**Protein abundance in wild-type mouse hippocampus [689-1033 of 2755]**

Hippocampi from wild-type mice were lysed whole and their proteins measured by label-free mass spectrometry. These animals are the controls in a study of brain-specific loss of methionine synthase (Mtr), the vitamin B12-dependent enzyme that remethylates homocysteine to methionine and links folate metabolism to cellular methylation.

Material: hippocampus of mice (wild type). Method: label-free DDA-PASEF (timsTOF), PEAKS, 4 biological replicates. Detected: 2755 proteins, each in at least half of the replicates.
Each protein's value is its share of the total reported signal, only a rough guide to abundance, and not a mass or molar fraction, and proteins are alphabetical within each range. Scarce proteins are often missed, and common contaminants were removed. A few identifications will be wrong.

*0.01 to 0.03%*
Acad9 (Complex I assembly factor ACAD9, mitochondrial); Acadl (Long-chain specific acyl-CoA dehydrogenase, mitochondrial); Actr1a (Alpha-centractin); Actr3b (Actin-related protein 3B); Add3 (Gamma-adducin); Adh5 (Alcohol dehydrogenase class-3); Adss1 (Adenylosuccinate synthetase isozyme 1); Agap2 (Arf-GAP with GTPase, ANK repeat and PH domain-containing protein 2); Ahcyl1 (S-adenosylhomocysteine hydrolase-like protein 1); Ak3 (GTP:AMP phosphotransferase AK3, mitochondrial); Ak4 (Adenylate kinase 4, mitochondrial); Aldh1b1 (Aldehyde dehydrogenase X, mitochondrial); Anxa7 (Annexin A7); Ap3b2 (AP-3 complex subunit beta-2); Ap3s1 (AP-3 complex subunit sigma-1); App (Amyloid-beta precursor protein); Arf5 (ADP-ribosylation factor 5); Arhgap1 (Rho GTPase-activating protein 1); Arhgef2 (Rho guanine nucleotide exchange factor 2); Atp1b3 (Sodium/potassium-transporting ATPase subunit beta-3); Auh (Methylglutaconyl-CoA hydratase, mitochondrial); Bpnt1 (3'(2'),5'-bisphosphate nucleotidase 1); Brk1 (Protein BRICK1); C1qbp (Complement component 1 Q subcomponent-binding protein, mitochondrial); Cadm1 (Cell adhesion molecule 1); Camk2g (Calcium/calmodulin-dependent protein kinase type II subunit gamma).
Cd200 (OX-2 membrane glycoprotein); Cd47 (Leukocyte surface antigen CD47); Cdipt (CDP-diacylglycerol--inositol 3-phosphatidyltransferase); Cdk5 (Cyclin-dependent kinase 5); Celf2 (CUGBP Elav-like family member 2); Cend1 (Cell cycle exit and neuronal differentiation protein 1); Clasp2 (CLIP-associating protein 2); Clu (Clusterin); Copb1 (Coatomer subunit beta); Cops4 (COP9 signalosome complex subunit 4); Cpne4 (Copine-4); Crip2 (Cysteine-rich protein 2); Crk (Adapter molecule crk); Cst3 (Cystatin-C); Cul1 (Cullin-1); Cyb5r3 (NADH-cytochrome b5 reductase 3); Cyfip1 (Cytoplasmic FMR1-interacting protein 1); Ddx1 (ATP-dependent RNA helicase DDX1); Diras2 (GTP-binding protein Di-Ras2); Dlg3 (Disks large homolog 3); Dlg4 (Disks large homolog 4); Dmtn (Dematin); Drg1 (Developmentally-regulated GTP-binding protein 1); Dusp3 (Dual specificity protein phosphatase 3); Eif4a2 (Eukaryotic initiation factor 4A-II); Eif4h (Eukaryotic translation initiation factor 4H).
Eif5a (Eukaryotic translation initiation factor 5A-1); Elavl1 (ELAV-like protein 1); Eloc (Elongin-C); Epdr1 (Mammalian ependymin-related protein 1); Epha4 (Ephrin type-A receptor 4); Epn1 (Epsin-1); Eprs1 (Bifunctional glutamate/proline--tRNA ligase); Etfb (Electron transfer flavoprotein subunit beta); Ezr (Ezrin); Farsb (Phenylalanine--tRNA ligase beta subunit); Fbxo2 (F-box only protein 2); Fkbp3 (Peptidyl-prolyl cis-trans isomerase FKBP3); Gad2 (Glutamate decarboxylase 2); Ganab (Neutral alpha-glucosidase AB); Gdap1l1 (Ganglioside-induced differentiation-associated protein 1-like 1); Get3 (ATPase GET3); Gnai1 (Guanine nucleotide-binding protein G(i) subunit alpha-1); Gnas (Guanine nucleotide-binding protein G(s) subunit alpha isoforms short); Gnaz (Guanine nucleotide-binding protein G(z) subunit alpha); Gnb5 (Guanine nucleotide-binding protein subunit beta-5); Gphn (Gephyrin); Grb2 (Growth factor receptor-bound protein 2); Grin1 (Glutamate receptor ionotropic, NMDA 1); Gsto1 (Glutathione S-transferase omega-1); Hagh (Hydroxyacylglutathione hydrolase, mitochondrial); Hars1 (Histidine--tRNA ligase, cytoplasmic).
Hnrnpa0 (Heterogeneous nuclear ribonucleoprotein A0); Hnrnph2 (Heterogeneous nuclear ribonucleoprotein H2); Hnrnpul2 (Heterogeneous nuclear ribonucleoprotein U-like protein 2); Hp1bp3 (Heterochromatin protein 1-binding protein 3); Hpcal1 (Hippocalcin-like protein 1); Hyou1 (Hypoxia up-regulated protein 1); Iars1 (Isoleucine--tRNA ligase, cytoplasmic); Iars2 (Isoleucine--tRNA ligase, mitochondrial); Igsf8 (Immunoglobulin superfamily member 8); Iqsec1 (IQ motif and SEC7 domain-containing protein 1); Ivd (Isovaleryl-CoA dehydrogenase, mitochondrial); Khsrp (Far upstream element-binding protein 2); Kiaa0513 (Uncharacterized protein KIAA0513); Kif1a (Kinesin-like protein KIF1A); Lap3 (Cytosol aminopeptidase); Letm1 (Mitochondrial proton/calcium exchanger protein); Lmna (Prelamin-A/C); Lmnb1 (Lamin-B1); Lonp1 (Lon protease homolog, mitochondrial); Lrpprc (Leucine-rich PPR motif-containing protein, mitochondrial); Lta4h (Leukotriene A-4 hydrolase); Lxn (Latexin); Madd (MAP kinase-activating death domain protein); Maoa (Amine oxidase [flavin-containing] A); Map2k4 (Dual specificity mitogen-activated protein kinase kinase 4); Mapk3 (Mitogen-activated protein kinase 3).
Mapre1 (Microtubule-associated protein RP/EB family member 1); Me1 (NADP-dependent malic enzyme); Mob4 (MOB-like protein phocein); Mpc2 (Mitochondrial pyruvate carrier 2); Mpp2 (MAGUK p55 subfamily member 2); Mpst (3-mercaptopyruvate sulfurtransferase); Mtch1 (Mitochondrial carrier homolog 1); Mtcl3 (Microtubule cross-linking factor 3); Mthfd1 (C-1-tetrahydrofolate synthase, cytoplasmic); Mtnd1 (NADH-ubiquinone oxidoreductase chain 1); Naca (Nascent polypeptide-associated complex subunit alpha, muscle-specific form); Ncam2 (Neural cell adhesion molecule 2); Ndrg3 (Protein NDRG3); Ndrg4 (Protein NDRG4); Ndufa11 (NADH dehydrogenase [ubiquinone] 1 alpha subcomplex subunit 11); Ndufa12 (NADH dehydrogenase [ubiquinone] 1 alpha subcomplex subunit 12); Ndufa2 (NADH dehydrogenase [ubiquinone] 1 alpha subcomplex subunit 2); Ndufa6 (NADH dehydrogenase [ubiquinone] 1 alpha subcomplex subunit 6); Ndufab1 (Acyl carrier protein, mitochondrial); Ndufb11 (NADH dehydrogenase [ubiquinone] 1 beta subcomplex subunit 11, mitochondrial); Ndufb4 (NADH dehydrogenase [ubiquinone] 1 beta subcomplex subunit 4); Ndufb6 (NADH dehydrogenase [ubiquinone] 1 beta subcomplex subunit 6); Ndufb9 (NADH dehydrogenase [ubiquinone] 1 beta subcomplex subunit 9); Ndufc2 (NADH dehydrogenase [ubiquinone] 1 subunit C2); Ndufs7 (NADH dehydrogenase [ubiquinone] iron-sulfur protein 7, mitochondrial); Necap1 (Adaptin ear-binding coat-associated protein 1).
Nherf1 (Na(+)/H(+) exchange regulatory cofactor NHE-RF1); Nono (Non-POU domain-containing octamer-binding protein); Nptxr (Neuronal pentraxin receptor); Oat (Ornithine aminotransferase, mitochondrial); Omg (Oligodendrocyte-myelin glycoprotein); Pacs1 (Phosphofurin acidic cluster sorting protein 1); Pcca (Propionyl-CoA carboxylase alpha chain, mitochondrial); Pclo (Protein piccolo); Pdcd5 (Programmed cell death protein 5); Pde1a (Dual specificity calcium/calmodulin-dependent 3',5'-cyclic nucleotide phosphodiesterase 1A); Pdia4 (Protein disulfide-isomerase A4); Pdxk (Pyridoxal kinase); Pex5l (PEX5-related protein); Pgd (6-phosphogluconate dehydrogenase, decarboxylating); Phf24 (PHD finger protein 24); Pin1 (Peptidyl-prolyl cis-trans isomerase NIMA-interacting 1); Plpp3 (Phospholipid phosphatase 3); Plppr4 (Phospholipid phosphatase-related protein type 4); Ppfia3 (Liprin-alpha-3); Ppid (Peptidyl-prolyl cis-trans isomerase D); Ppp1cc (Serine/threonine-protein phosphatase PP1-gamma catalytic subunit); Ppp2ca (Serine/threonine-protein phosphatase 2A catalytic subunit alpha isoform); Ppp2r5e (Serine/threonine-protein phosphatase 2A 56 kDa regulatory subunit epsilon isoform); Prep (Prolyl endopeptidase); Prnp (Major prion protein); Prrt1 (Proline-rich transmembrane protein 1).
Psma1 (Proteasome subunit alpha type-1); Psma2 (Proteasome subunit alpha type-2); Psmb1 (Proteasome subunit beta type-1); Psmb2 (Proteasome subunit beta type-2); Psmc1 (26S proteasome regulatory subunit 4); Psmc2 (26S proteasome regulatory subunit 7); Psmc3 (26S proteasome regulatory subunit 6A); Psmd11 (26S proteasome non-ATPase regulatory subunit 11); Psmd12 (26S proteasome non-ATPase regulatory subunit 12); Purb (Transcriptional regulator protein Pur-beta); Rab3b (Ras-related protein Rab-3B); Rab5a (Ras-related protein Rab-5A); Rab6a (Ras-related protein Rab-6A); Rad23b (UV excision repair protein RAD23 homolog B); Rala (Ras-related protein Ral-A); Rars1 (Arginine--tRNA ligase, cytoplasmic); Rasal1 (RasGAP-activating-like protein 1); Rbm3 (RNA-binding protein 3); Rgs7 (Regulator of G-protein signaling 7); Rock2 (Rho-associated protein kinase 2); Rogdi (Protein rogdi homolog); Rpl10a (Large ribosomal subunit protein uL1); Rpl11 (Large ribosomal subunit protein uL5); Rpl12 (Large ribosomal subunit protein uL11); Rpl15 (Large ribosomal subunit protein eL15); Rpl17 (Large ribosomal subunit protein uL22).
Rpl18a (Large ribosomal subunit protein eL20); Rpl21 (Large ribosomal subunit protein eL21); Rpl22 (Large ribosomal subunit protein eL22); Rpl27 (Large ribosomal subunit protein eL27); Rpl3 (Large ribosomal subunit protein uL3); Rpl30 (Large ribosomal subunit protein eL30); Rpl31 (Large ribosomal subunit protein eL31); Rplp1 (Large ribosomal subunit protein P1); Rpn1 (Dolichyl-diphosphooligosaccharide--protein glycosyltransferase subunit 1); Rps10 (Small ribosomal subunit protein eS10); Rps11 (Small ribosomal subunit protein uS17); Rps12 (Small ribosomal subunit protein eS12); Rps19 (Small ribosomal subunit protein eS19); Rps24 (Small ribosomal subunit protein eS24); Rps6 (Small ribosomal subunit protein eS6); Rps7 (Small ribosomal subunit protein eS7); Rtcb (RNA-splicing ligase RtcB homolog); Ryr2 (Ryanodine receptor 2); S100b (Protein S100-B); Scn2a (Sodium channel protein type 2 subunit alpha); Septin6 (Septin-6); Shank1 (SH3 and multiple ankyrin repeat domains protein 1); Slc17a6 (Vesicular glutamate transporter 2); Slc32a1 (Vesicular inhibitory amino acid transporter); Slc8a2 (Sodium/calcium exchanger 2); Snd1 (Staphylococcal nuclease domain-containing protein 1).
Snrpd2 (Small nuclear ribonucleoprotein Sm D2); Spr (Sepiapterin reductase); Sptb (Spectrin beta chain, erythrocytic); Srsf3 (Serine/arginine-rich splicing factor 3); Stum (Protein stum homolog); Synpr (Synaptoporin); Them4 (Acyl-coenzyme A thioesterase THEM4); Thsd7a (Thrombospondin type-1 domain-containing protein 7A); Timm8a1 (Mitochondrial import inner membrane translocase subunit Tim8 A); Timm9 (Mitochondrial import inner membrane translocase subunit Tim9); Tln2 (Talin-2); Tollip (Toll-interacting protein); Trim28 (Transcription intermediary factor 1-beta); Tst (Thiosulfate sulfurtransferase); Ttyh1 (Protein tweety homolog 1); Tubal3 (Tubulin alpha chain-like 3); Ubqln2 (Ubiquilin-2); Ubr4 (E3 ubiquitin-protein ligase UBR4); Uqcrq (Cytochrome b-c1 complex subunit 8); Usp9x (Ubiquitin carboxyl-terminal hydrolase 9X); Vapa (Vesicle-associated membrane protein-associated protein A); Vapb (Vesicle-associated membrane protein-associated protein B); Vps26b (Vacuolar protein sorting-associated protein 26B); Wars1 (Tryptophan--tRNA ligase, cytoplasmic); Wdr47 (WD repeat-containing protein 47); Xpnpep1 (Xaa-Pro aminopeptidase 1).
Yars1 (Tyrosine--tRNA ligase, cytoplasmic).

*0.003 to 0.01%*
Aco1 (Cytoplasmic aconitate hydratase); Adk (Adenosine kinase); Ahsa1 (Activator of 90 kDa heat shock protein ATPase homolog 1); Aifm1 (Apoptosis-inducing factor 1, mitochondrial); Arfgap1 (ADP-ribosylation factor GTPase-activating protein 1); Arl3 (ADP-ribosylation factor-like protein 3); Arl6ip5 (PRA1 family protein 3); Arl8a (ADP-ribosylation factor-like protein 8A); Atl1 (Atlastin-1); Atrx (Transcriptional regulator ATRX); Atxn10 (Ataxin-10); Bphl (Serine hydrolase BPHL); Cdc37 (Hsp90 co-chaperone Cdc37); Cfl2 (Cofilin-2); Chchd3 (MICOS complex subunit Mic19); Cops2 (COP9 signalosome complex subunit 2); Cops5 (COP9 signalosome complex subunit 5); Ctbp1 (C-terminal-binding protein 1); Ctsb (Cathepsin B).
Cul3 (Cullin-3); Cyb5a (Cytochrome b5); Dnaja2 (DnaJ homolog subfamily A member 2); Dnm3 (Dynamin-3); Efhd2 (EF-hand domain-containing protein D2); Eif4a1 (Eukaryotic initiation factor 4A-I); Ensa (Alpha-endosulfine); Esd (S-formylglutathione hydrolase); Etfdh (Electron transfer flavoprotein-ubiquinone oxidoreductase, mitochondrial); Fbxl16 (F-box/LRR-repeat protein 16); Flot1 (Flotillin-1); Gabbr1 (Gamma-aminobutyric acid type B receptor subunit 1); Gpx4 (Phospholipid hydroperoxide glutathione peroxidase GPX4); Grn (Progranulin); Gsk3b (Glycogen synthase kinase-3 beta); H1-5 (Histone H1.5); Hmgcs1 (Hydroxymethylglutaryl-CoA synthase, cytoplasmic); Hnrnph1 (Heterogeneous nuclear ribonucleoprotein H); Hras (GTPase HRas).
Hsbp1 (Heat shock factor-binding protein 1); Ipo5 (Importin-5); Ipo7 (Importin-7); Kif5c (Kinesin heavy chain isoform 5C); Lancl2 (LanC-like protein 2); Lgalsl (Galectin-related protein); Macf1 (Microtubule-actin cross-linking factor 1, isoforms 1/2/3/4); Mapre2 (Microtubule-associated protein RP/EB family member 2); Mgll (Monoglyceride lipase); Mtdh (Protein LYRIC); Myo18a (Unconventional myosin-XVIIIa); Naxd (ATP-dependent (S)-NAD(P)H-hydrate dehydratase); Ndrg1 (Protein NDRG1); Ndufa5 (NADH dehydrogenase [ubiquinone] 1 alpha subcomplex subunit 5); Ndufs5 (NADH dehydrogenase [ubiquinone] iron-sulfur protein 5); Ndufv3 (NADH dehydrogenase [ubiquinone] flavoprotein 3, mitochondrial); Nipsnap2 (Protein NipSnap homolog 2); Nlgn3 (Neuroligin-3); Nmt1 (Glycylpeptide N-tetradecanoyltransferase 1).
Nrxn3 (Neurexin-3); Ogt (UDP-N-acetylglucosamine--peptide N-acetylglucosaminyltransferase 110 kDa subunit); Pals2 (Protein PALS2); Pccb (Propionyl-CoA carboxylase beta chain, mitochondrial); Pdcd6 (Programmed cell death protein 6); Pip4k2b (Phosphatidylinositol 5-phosphate 4-kinase type-2 beta); Pip5k1c (Phosphatidylinositol 4-phosphate 5-kinase type-1 gamma); Pld3 (5'-3' exonuclease PLD3); Plxna1 (Plexin-A1); Ppme1 (Protein phosphatase methylesterase 1); Prkaca (cAMP-dependent protein kinase catalytic subunit alpha); Prkca (Protein kinase C alpha type); Prrt2 (Proline-rich transmembrane protein 2); Psip1 (PC4 and SFRS1-interacting protein); Psmd13 (26S proteasome non-ATPase regulatory subunit 13); Psmd6 (26S proteasome non-ATPase regulatory subunit 6); Pygm (Glycogen phosphorylase, muscle form); Rab35 (Ras-related protein Rab-35); Rapgef2 (Rap guanine nucleotide exchange factor 2).
Rcn2 (Reticulocalbin-2); Rheb (GTP-binding protein Rheb); Rpl26 (Large ribosomal subunit protein uL24); Rpl38 (Large ribosomal subunit protein eL38); Rps14 (Small ribosomal subunit protein uS11); Rps23 (Small ribosomal subunit protein uS12); Rps26 (Small ribosomal subunit protein eS26); Rps27 (Small ribosomal subunit protein eS27); Sacm1l (Phosphatidylinositol-3-phosphatase SAC1); Scg2 (Secretogranin-2); Sec22b (Vesicle-trafficking protein SEC22b); Septin2 (Septin-2); Setd7 (Histone-lysine N-methyltransferase SETD7); Sgip1 (SH3-containing GRB2-like protein 3-interacting protein 1); Slc25a1 (Tricarboxylate transport protein, mitochondrial); Slc2a1 (Solute carrier family 2, facilitated glucose transporter member 1); Slc8a1 (Sodium/calcium exchanger 1); Smap1 (Stromal membrane-associated protein 1); Srm (Spermidine synthase).
Stam (Signal transducing adapter molecule 1); Strap (Serine-threonine kinase receptor-associated protein); Sub1 (Activated RNA polymerase II transcriptional coactivator p15); Tecr (Very-long-chain enoyl-CoA reductase); Timm13 (Mitochondrial import inner membrane translocase subunit Tim13); Tmx2 (Thioredoxin-related transmembrane protein 2); Tom1l2 (TOM1-like protein 2); Trim2 (Tripartite motif-containing protein 2); Txndc17 (Thioredoxin domain-containing protein 17); Ube2l3 (Ubiquitin-conjugating enzyme E2 L3); Ugp2 (UTP--glucose-1-phosphate uridylyltransferase); Uso1 (General vesicular transport factor p115); Vat1l (Synaptic vesicle membrane protein VAT-1 homolog-like); Vcl (Vinculin); Ykt6 (Synaptobrevin homolog YKT6).